CSPG4, Uncharacterized protein in Cavia porcellus

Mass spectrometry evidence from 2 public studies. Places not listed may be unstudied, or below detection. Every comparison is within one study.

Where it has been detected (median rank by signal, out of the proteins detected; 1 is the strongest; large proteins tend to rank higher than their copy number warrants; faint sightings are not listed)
sclera	#420 of 6100 (1 study)
choroid	#700 of 6700 (1 study)

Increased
left ventricle free wall of guinea pig hearts; aortic constriction plus isoproterenol heart failure vs sham control: 1.4x (n=4)